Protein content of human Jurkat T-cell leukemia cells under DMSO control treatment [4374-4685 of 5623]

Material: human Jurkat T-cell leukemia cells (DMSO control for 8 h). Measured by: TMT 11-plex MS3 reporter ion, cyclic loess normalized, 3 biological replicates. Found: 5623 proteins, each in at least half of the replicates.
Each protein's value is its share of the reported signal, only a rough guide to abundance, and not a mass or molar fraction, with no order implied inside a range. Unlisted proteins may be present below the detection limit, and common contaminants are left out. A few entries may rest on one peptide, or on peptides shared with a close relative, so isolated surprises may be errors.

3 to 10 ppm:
- Acetoacetyl-CoA synthetase (AACS) [Q86V21]
- Phosphatidylserine lipase ABHD16A (ABHD16A) [O95870]
- Costars family protein ABRACL (ABRACL) [Q9P1F3]
- BRCA1-A complex subunit Abraxas 1 (ABRAXAS1) [Q6UWZ7]
- BRISC complex subunit Abraxas 2 (ABRAXAS2) [Q15018]
- Acyl-CoA-binding domain-containing protein 5 (ACBD5) [Q5T8D3]
- Long-chain-fatty-acid--CoA ligase 1 (ACSL1) [P33121]
- Beta-adducin (ADD2) [P35612]
- Adhesion G protein-coupled receptor E5 (ADGRE5) [P48960]
- Zinc finger protein AEBP2 (AEBP2) [Q6ZN18]
- Type-1 angiotensin II receptor-associated protein (AGTRAP) [Q6RW13]
- Allograft inflammatory factor 1-like (AIF1L) [Q9BQI0]
- Adenylate kinase 4, mitochondrial (AK4) [P27144]
- A-kinase anchor protein 17A (AKAP17A) [Q02040]
- Aldehyde dehydrogenase family 16 member A1 (ALDH16A1) [Q8IZ83]
- DNA dC->dU-editing enzyme APOBEC-3D (APOBEC3D/APOBEC3F) [Q96AK3]
- MICOS complex subunit MIC27 (APOOL) [Q6UXV4]
- Rho GTPase-activating protein 27 (ARHGAP27) [Q6ZUM4]
- LisH domain-containing protein ARMC9 (ARMC9) [Q7Z3E5]
- Ankyrin repeat and SOCS box protein 6 (ASB6) [Q9NWX5]
- Probable bifunctional dTTP/UTP pyrophosphatase/methyltransferase protein (ASMTL) [O95671]
- ATPase family AAA domain-containing protein 3B (ATAD3B) [Q5T9A4]
- Autophagy-related protein 16-1 (ATG16L1) [Q676U5]
- Cysteine protease ATG4C (ATG4C) [Q96DT6]
- V-type proton ATPase 116 kDa subunit a 2 (ATP6V0A2) [Q9Y487]
- Methylglutaconyl-CoA hydratase, mitochondrial (AUH) [Q13825]
- Small ribosomal subunit protein mS38 (AURKAIP1) [Q9NWT8]
- Late secretory pathway protein AVL9 homolog (AVL9) [Q8NBF6]
- BRISC and BRCA1-A complex member 1 (BABAM1) [Q9NWV8]
- 2-oxoisovalerate dehydrogenase subunit beta, mitochondrial (BCKDHB) [P21953]
- BCL11 transcription factor A (BCL11A) [Q9H165]
- Bcl-2-like protein 13 (BCL2L13) [Q9BXK5]
- BET1 homolog (BET1) [O15155]
- Biogenesis of lysosome-related organelles complex 1 subunit 1 (BLOC1S1) [P78537]
- Biogenesis of lysosome-related organelles complex 1 subunit 3 (BLOC1S3) [Q6QNY0]
- UPF0235 protein C15orf40 (C15orf40) [Q8WUR7]
- UPF0449 protein C19orf25 (C19orf25) [Q9UFG5]
- Calcium-binding and coiled-coil domain-containing protein 2 (CALCOCO2) [Q13137]
- Guided entry of tail-anchored proteins factor CAMLG (CAMLG) [P49069]
- Caspase recruitment domain-containing protein 11 (CARD11) [Q9BXL7]
- Coiled-coil domain-containing protein 167 (CCDC167) [Q9P0B6]
- Coiled-coil domain-containing protein 174 (CCDC174) [Q6PII3]
- G1/S-specific cyclin-D3 (CCND3) [P30281]
- Cyclin-H (CCNH) [P51946]
- Cell division cycle-associated protein 7 (CDCA7) [Q9BWT1]
- Centromere-associated protein E (CENPE) [Q02224]
- Centrosomal protein of 76 kDa (CEP76) [Q8TAP6]
- Charged multivesicular body protein 3 (CHMP3) [Q9Y3E7]
- Cip1-interacting zinc finger protein (CIZ1) [Q9ULV3]
- Cytoskeleton-associated protein 4 (CKAP4) [Q07065]
- Creatine kinase U-type, mitochondrial (CKMT1A) [P12532]
- Calmegin (CLGN) [O14967]
- Dual specificity protein kinase CLK3 (CLK3) [P49761]
- Dual specificity protein kinase CLK4 (CLK4/CLK1) [Q9HAZ1]
- COX assembly mitochondrial protein homolog (CMC1) [Q7Z7K0]
- CCR4-NOT transcription complex subunit 4 (CNOT4) [O95628]
- Conserved oligomeric Golgi complex subunit 7 (COG7) [P83436]
- Putative uncharacterized protein COL25A1-DT (COL25A1-DT) [Q6ZST2]
- COMM domain-containing protein 7 (COMMD7) [Q86VX2]
- Ubiquinone biosynthesis protein COQ9, mitochondrial (COQ9) [O75208]
- CREB-regulated transcription coactivator 1 (CRTC1) [Q6UUV9]
- Cytoplasmic tRNA 2-thiolation protein 1 (CTU1) [Q7Z7A3]
- Cytochrome b-245 chaperone 1 (CYBC1) [Q9BQA9]
- Desumoylating isopeptidase 1 (DESI1) [Q6ICB0]
- Endoribonuclease Dicer (DICER1) [Q9UPY3]
- DNA replication ATP-dependent helicase/nuclease DNA2 (DNA2) [P51530]
- DnaJ homolog subfamily C member 15 (DNAJC15) [Q9Y5T4]
- Dipeptidyl peptidase 8 (DPP8) [Q6V1X1]
- Ribonuclease 3 (DROSHA) [Q9NRR4]
- D-aminoacyl-tRNA deacylase 1 (DTD1) [Q8TEA8]
- Dymeclin (DYM) [Q7RTS9]
- Transcription factor E4F1 (E4F1) [Q66K89]
- ER degradation-enhancing alpha-mannosidase-like protein 1 (EDEM1) [Q92611]
- ER degradation-enhancing alpha-mannosidase-like protein 3 (EDEM3) [Q9BZQ6]
- Very long chain fatty acid elongase 4 (ELOVL4) [Q9GZR5]
- Exocyst complex component 3 (EXOC3) [O60645]
- Acyl-CoA (8-3)-desaturase (FADS1) [O60427]
- Protein FAM117B (FAM117B) [Q6P1L5]
- Protein FAM118A (FAM118A) [Q9NWS6]
- Protein FAM76A (FAM76A) [Q8TAV0]
- F-box only protein 21 (FBXO21) [O94952]
- F-box only protein 9 (FBXO9) [Q9UK97]
- Peptidyl-prolyl cis-trans isomerase FKBP10 (FKBP10) [Q96AY3]
- Formin-binding protein 1-like (FNBP1L) [Q5T0N5]
- Forkhead box protein K2 (FOXK2) [Q01167]
- FAD-dependent oxidoreductase domain-containing protein 1 (FOXRED1) [Q96CU9]
- UAP56-interacting factor (FYTTD1) [Q96QD9]
- Polypeptide N-acetylgalactosaminyltransferase 1 (GALNT1) [Q10472]
- GAS2-like protein 1 (GAS2L1) [Q99501]
- Glutamyl-tRNA(Gln) amidotransferase subunit B, mitochondrial (GATB) [O75879]
- Intron Large complex component GCFC2 (GCFC2) [P16383]
- GTPase IMAP family member 7 (GIMAP7) [Q8NHV1]
- mRNA export factor GLE1 (GLE1) [Q53GS7]
- Guanine nucleotide-binding protein G(I)/G(S)/G(O) subunit gamma-10 (GNG10) [P50151]
- Golgi phosphoprotein 3-like (GOLPH3L) [Q9H4A5]
- Vesicle transport protein GOT1B (GOLT1B) [Q9Y3E0]
- Golgi SNAP receptor complex member 2 (GOSR2) [O14653]
- GPN-loop GTPase 2 (GPN2) [Q9H9Y4]
- GPN-loop GTPase 3 (GPN3) [Q9UHW5]
- General transcription factor IIH subunit 4 (GTF2H4) [Q92759]
- Serine/threonine-protein kinase haspin (HASPIN) [Q8TF76]
- HAUS augmin-like complex subunit 2 (HAUS2) [Q9NVX0]
- Histone deacetylase 3 (HDAC3) [O15379]
- Protein deacetylase HDAC6 (HDAC6) [Q9UBN7]
- HEAT repeat-containing protein 5B (HEATR5B) [Q9P2D3]
- Probable E3 ubiquitin-protein ligase HECTD4 (HECTD4) [Q9Y4D8]
- Serine protease HTRA2, mitochondrial (HTRA2) [O43464]
- Interferon-induced protein with tetratricopeptide repeats 5 (IFIT5) [Q13325]
- SOSS complex subunit C (INIP) [Q9NRY2]
- Inositol polyphosphate-4-phosphatase type I A (INPP4A) [Q96PE3]
- Isochorismatase domain-containing protein 2 (ISOC2) [Q96AB3]
- Lysine-specific demethylase 5A (KDM5A) [P29375]
- Lysosomal-associated transmembrane protein 5 (LAPTM5) [Q13571]
- LIM domain-binding protein 1 (LDB1/LDB2) [Q86U70]
- Legumain (LGMN) [Q99538]
- LIM domain-containing protein 1 (LIMD1) [Q9UGP4]
- Octanoyl-[acyl-carrier-protein]:protein N-octanoyltransferase LIPT2, mitochondrial (LIPT2) [A6NK58]
- Protein LLP homolog (LLPH) [Q9BRT6]
- Leucine-rich repeat and calponin homology domain-containing protein 4 (LRCH4) [O75427]
- Leucine-rich repeat-containing protein 1 (LRRC1) [Q9BTT6]
- Melanoma-associated antigen D1 (MAGED1) [Q9Y5V3]
- Alpha-mannosidase 2 (MAN2A1) [Q16706]
- Lysosomal alpha-mannosidase (MAN2B1) [O00754]
- Epididymis-specific alpha-mannosidase (MAN2B2) [Q9Y2E5]
- Dual specificity mitogen-activated protein kinase kinase 6 (MAP2K6) [P52564]
- Protein MCM10 homolog (MCM10) [Q7L590]
- Mapk-regulated corepressor-interacting protein 1 (MCRIP1) [C9JLW8]
- Calcium uniporter regulatory subunit MCUb, mitochondrial (MCUB) [Q9NWR8]
- MTOR-associated protein MEAK7 (MEAK7) [Q6P9B6]
- Mediator of RNA polymerase II transcription subunit 28 (MED28) [Q9H204]
- Protein MEMO1 (MEMO1) [Q9Y316]
- UNC93-like protein MFSD11 (MFSD11) [O43934]
- MAX gene-associated protein (MGA) [Q8IWI9]
- MIF4G domain-containing protein (MIF4GD) [A9UHW6]
- GATOR2 complex protein MIOS (MIOS) [Q9NXC5]
- Max-like protein X (MLX) [Q9UH92]
- Malonyl-CoA decarboxylase, mitochondrial (MLYCD) [O95822]
- Max-binding protein MNT (MNT) [Q99583]
- MORC family CW-type zinc finger protein 3 (MORC3) [Q14149]
- Motile sperm domain-containing protein 2 (MOSPD2) [Q8NHP6]
- MRG/MORF4L-binding protein (MRGBP) [Q9NV56]
- Cytochrome b (MT-CYB) [P00156]
- Phosphatidylinositol-3,5-bisphosphate 3-phosphatase MTMR14 (MTMR14) [Q8NCE2]
- Myotubularin-related protein 9 (MTMR9) [Q96QG7]
- Mitochondrial ubiquitin ligase activator of NFKB 1 (MUL1) [Q969V5]
- Transcriptional activator Myb (MYB/MYBL1) [P10242]
- Myc proto-oncogene protein (MYC) [P01106]
- Unconventional myosin-Id (MYO1D) [O94832]
- Unconventional myosin-IXb (MYO9B) [Q13459]
- Mitotic-spindle organizing protein 1 (MZT1) [Q08AG7]
- N-alpha-acetyltransferase 20 (NAA20) [P61599]
- Glutamine-dependent NAD(+) synthetase (NADSYN1) [Q6IA69]
- Nuclear receptor corepressor 2 (NCOR2) [Q9Y618]
- Necdin (NDN) [Q99608]
- Protein NDRG2 (NDRG2) [Q9UN36]
- NADH dehydrogenase [ubiquinone] 1 beta subcomplex subunit 11, mitochondrial (NDUFB11) [Q9NX14]
- NADH dehydrogenase [ubiquinone] 1 beta subcomplex subunit 8, mitochondrial (NDUFB8) [O95169]
- NADH dehydrogenase [ubiquinone] 1 beta subcomplex subunit 9 (NDUFB9) [Q9Y6M9]
- Serine/threonine-protein kinase Nek4 (NEK4) [P51957]
- Neogenin (NEO1) [Q92859]
- NK-tumor recognition protein (NKTR) [P30414]
- N-myc-interactor (NMI) [Q13287]
- Nocturnin (NOCT) [Q9UK39]
- Neurogenic locus notch homolog protein 1 (NOTCH1/NOTCH2) [P46531]
- Protein NPAT (NPAT) [Q14207]
- Nuclear exosome regulator NRDE2 (NRDE2) [Q9H7Z3]
- Protein N-terminal asparagine amidohydrolase (NTAN1) [Q96AB6]
- Diphosphoinositol polyphosphate phosphohydrolase 2 (NUDT4) [Q9NZJ9]
- Kinetochore protein Nuf2 (NUF2) [Q9BZD4]
- FMR1-interacting protein NUFIP1 (NUFIP1) [Q9UHK0]
- Nucleoporin NUP42 (NUP42) [O15504]
- ORC ubiquitin ligase 1 (OBI1) [Q5W0B1]
- Protein Mis18-beta (OIP5) [O43482]
- Esterase OVCA2 (OVCA2) [Q8WZ82]
- Prolyl 3-hydroxylase 1 (P3H1) [Q32P28]
- Protein kinase C and casein kinase substrate in neurons protein 3 (PACSIN3) [Q9UKS6]
- Partitioning defective 6 homolog beta (PARD6B) [Q9BYG5]
- PAS domain-containing serine/threonine-protein kinase (PASK) [Q96RG2]
- Propionyl-CoA carboxylase beta chain, mitochondrial (PCCB) [P05166]
- All trans-polyprenyl-diphosphate synthase PDSS1 (PDSS1) [Q5T2R2]
- Peroxisomal targeting signal 1 receptor (PEX5) [P50542]
- ATP-dependent 6-phosphofructokinase, muscle type (PFKM) [P08237]
- Profilin-2 (PFN2) [P35080]
- Phosphoacetylglucosamine mutase (PGM3) [O95394]
- Pyroglutamyl-peptidase 1 (PGPEP1) [Q9NXJ5]
- PHD finger protein 14 (PHF14) [O94880]
- PHD finger protein 20 (PHF20) [Q9BVI0]
- Histone lysine demethylase PHF8 (PHF8) [Q9UPP1]
- PHD and RING finger domain-containing protein 1 (PHRF1) [Q9P1Y6]
- Phosphatidylinositol 3-kinase regulatory subunit beta (PIK3R2) [O00459]
- Membrane-associated tyrosine- and threonine-specific cdc2-inhibitory kinase (PKMYT1) [Q99640]
- GDP-fucose protein O-fucosyltransferase 2 (POFUT2) [Q9Y2G5]
- DNA polymerase epsilon subunit 4 (POLE4) [Q9NR33]
- DNA polymerase subunit gamma-1 (POLG) [P54098]
- DNA-directed RNA polymerases I and III subunit RPAC2 (POLR1D) [P0DPB6]
- DNA-directed RNA polymerase III subunit RPC7 (POLR3G) [O15318]
- DNA-directed RNA polymerase, mitochondrial (POLRMT) [O00411]
- Liprin-beta-1 (PPFIBP1) [Q86W92]
- Protein phosphatase 1 regulatory subunit 14B (PPP1R14B) [Q96C90]
- PR domain zinc finger protein 10 (PRDM10) [Q9NQV6]
- Protein arginine N-methyltransferase 7 (PRMT7) [Q9NVM4]
- Phosphatidylserine synthase 2 (PTDSS2) [Q9BVG9]
- Prostaglandin reductase 3 (PTGR3) [Q8N4Q0]
- Receptor-type tyrosine-protein phosphatase kappa (PTPRK) [Q15262]
- Transcriptional regulator protein Pur-beta (PURB) [Q96QR8]
- Pseudouridylate synthase PUS7L (PUS7L) [Q9H0K6]
- R3H and coiled-coil domain-containing protein 1 (R3HCC1) [Q9Y3T6]
- Ras-related protein Rab-11A (RAB11A) [P62491]
- Ras-related protein Rab-23 (RAB23) [Q9ULC3]
- Rab-like protein 2B (RABL2B/RABL2A) [Q9UNT1]
- RAD51-associated protein 1 (RAD51AP1) [Q96B01]
- Cell cycle checkpoint control protein RAD9A (RAD9A) [Q99638]
- RAF proto-oncogene serine/threonine-protein kinase (RAF1/BRAF) [P04049]
- CAAX prenyl protease 2 (RCE1) [Q9Y256]
- Reticulophagy regulator 3 (RETREG3) [Q86VR2]
- Serine/threonine-protein kinase RIO3 (RIOK3) [O14730]
- E3 ubiquitin-protein ligase RNF138 (RNF138) [Q8WVD3]
- E3 ubiquitin-protein ligase RNF14 (RNF14) [Q9UBS8]
- Ribosomal protein eL22-like (RPL22L1) [Q6P5R6]
- Ribosomal protein uL24-like (RPL26L1) [Q9UNX3]
- Ribosomal protein S6 kinase alpha-5 (RPS6KA5/RPS6KA4) [O75582]
- Ribosomal protein S6 kinase beta-1 (RPS6KB1) [P23443]
- Ribosomal protein S6 kinase beta-2 (RPS6KB2) [Q9UBS0]
- Ribosomal RNA-processing protein 8 (RRP8) [O43159]
- SAC3 domain-containing protein 1 (SAC3D1) [A6NKF1]
- Sterile alpha motif domain-containing protein 9 (SAMD9) [Q5K651]
- Spindle assembly abnormal protein 6 homolog (SASS6) [Q6UVJ0]
- SR-related and CTD-associated factor 8 (SCAF8) [Q9UPN6]
- Secretory carrier-associated membrane protein 4 (SCAMP4) [Q969E2]
- Secernin-2 (SCRN2) [Q96FV2]
- Syntenin-1 (SDCBP) [O00560]
- Semaphorin-4D (SEMA4D) [Q92854]
- Sentrin-specific protease 1 (SENP1) [Q9P0U3]
- Serine incorporator 1 (SERINC1) [Q9NRX5]
- Histone-lysine N-methyltransferase SETMAR (SETMAR) [Q53H47]
- Sphingosine-1-phosphate phosphatase 1 (SGPP1) [Q9BX95]
- SHC SH2 domain-binding protein 1 (SHCBP1) [Q8NEM2]
- Sedoheptulokinase (SHPK) [Q9UHJ6]
- Signal-induced proliferation-associated protein 1 (SIPA1) [Q96FS4]
- NAD-dependent protein deacetylase sirtuin-1 (SIRT1) [Q96EB6]
- Homeobox protein SIX6 (SIX6/SIX3) [O95475]
- Natural resistance-associated macrophage protein 2 (SLC11A2) [P49281]
- Sialin (SLC17A5) [Q9NRA2]
- Long-chain fatty acid transport protein 2 (SLC27A2) [O14975]
- Acetyl-coenzyme A transporter 1 (SLC33A1) [O00400]
- Stromal membrane-associated protein 2 (SMAP2) [Q8WU79]
- Beta-2-syntrophin (SNTB2/SNTB1) [Q13425]
- Vinexin (SORBS3) [O60504]
- Sortilin (SORT1) [Q99523]
- Nuclear body protein SP140-like protein (SP140L/SP100) [Q9H930]
- SPATS2-like protein (SPATS2L) [Q9NUQ6]
- SPRY domain-containing protein 4 (SPRYD4) [Q8WW59]
- Splicing regulatory glutamine/lysine-rich protein 1 (SREK1) [Q8WXA9]
- STING ER exit protein (STEEP1) [Q9H5V9]
- Serine/threonine-protein kinase 11-interacting protein (STK11IP) [Q8N1F8]
- SUN domain-containing protein 1 (SUN1) [O94901]
- Synaptic vesicle glycoprotein 2A (SV2A) [Q7L0J3]
- Synaptogyrin-1 (SYNGR1) [O43759]
- Synaptojanin-1 (SYNJ1) [O43426]
- Synaptotagmin-10 (SYT10) [Q6XYQ8]
- Transcription initiation factor TFIID subunit 7 (TAF7) [Q15545]
- T-cell acute lymphocytic leukemia protein 1 (TAL1) [P17542]
- RISC-loading complex subunit TARBP2 (TARBP2) [Q15633]
- Threonine--tRNA ligase 2, cytoplasmic (TARS3) [A2RTX5]
- TBC1 domain family member 1 (TBC1D1) [Q86TI0]
- TBC1 domain family member 23 (TBC1D23) [Q9NUY8]
- Tudor domain-containing protein 7 (TDRD7) [Q8NHU6]
- Calcineurin B homologous protein 3 (TESC) [Q96BS2]
- Transforming growth factor-beta receptor-associated protein 1 (TGFBRAP1) [Q8WUH2]
- 52 kDa repressor of the inhibitor of the protein kinase (THAP12) [O43422]
- Mitochondrial import inner membrane translocase subunit Tim10 (TIMM10) [P62072]
- Mitochondrial import inner membrane translocase subunit Tim8 B (TIMM8B) [Q9Y5J9]
- TIMELESS-interacting protein (TIPIN) [Q9BVW5]
- Tight junction protein 2 (TJP2) [Q9UDY2]
- Bax inhibitor 1 (TMBIM6) [P55061]
- Transmembrane protein 101 (TMEM101) [Q96IK0]
- Transmembrane protein 179B (TMEM179B) [Q7Z7N9]
- TOM1-like protein 1 (TOM1L1) [O75674]
- TRAF-type zinc finger domain-containing protein 1 (TRAFD1) [O14545]
- E3 ubiquitin-protein ligase TRIM11 (TRIM11) [Q96F44]
- E3 ubiquitin-protein ligase TRIM21 (TRIM21) [P19474]
- E3 ubiquitin-protein ligase TRIM41 (TRIM41) [Q8WV44]
- Activating signal cointegrator 1 (TRIP4) [Q15650]
- Hamartin (TSC1) [Q92574]
- tRNA-splicing endonuclease subunit Sen34 (TSEN34) [Q9BSV6]
- Transcription termination factor 1 (TTF1) [Q15361]
- Dual specificity protein kinase TTK (TTK) [P33981]
- Tubulin epsilon chain (TUBE1) [Q9UJT0]
- Thioredoxin domain-containing protein 15 (TXNDC15) [Q96J42]
- Peroxisomal leader peptide-processing protease (TYSND1) [Q2T9J0]
- E3 ubiquitin-protein ligase UBR2 (UBR2) [Q8IWV8]
- Up-regulator of cell proliferation (URGCP) [Q8TCY9]
- Vang-like protein 1 (VANGL1) [Q8TAA9]
- WD repeat-containing protein 37 (WDR37) [Q9Y2I8]
- WD repeat-containing protein 47 (WDR47) [O94967]
- WD repeat-containing protein 7 (WDR7) [Q9Y4E6]
- WD repeat domain-containing protein 83 (WDR83) [Q9BRX9]
- Wee1-like protein kinase (WEE1) [P30291]
- WD repeat-containing protein WRAP73 (WRAP73) [Q9P2S5]
- Xaa-Pro aminopeptidase 3 (XPNPEP3) [Q9NQH7]
- Zinc finger C3HC-type protein 1 (ZC3HC1) [Q86WB0]
- rRNA N(6)-adenosine-methyltransferase ZCCHC4 (ZCCHC4) [Q9H5U6]
- E3 ubiquitin-protein ligase ZFP91 (ZFP91) [Q96JP5]
- Zinc finger FYVE domain-containing protein 21 (ZFYVE21) [Q9BQ24]
- Zinc finger MYND domain-containing protein 11 (ZMYND11) [Q15326]
- Zinc finger protein 106 (ZNF106) [Q9H2Y7]
- Zinc finger protein 507 (ZNF507) [Q8TCN5]
- Zinc finger protein 579 (ZNF579) [Q8NAF0]
- Zinc finger protein 593 (ZNF593) [O00488]
- Zinc finger HIT domain-containing protein 2 (ZNHIT2) [Q9UHR6]
- Zinc finger HIT domain-containing protein 3 (ZNHIT3) [Q15649]
- Protein zwilch homolog (ZWILCH) [Q9H900]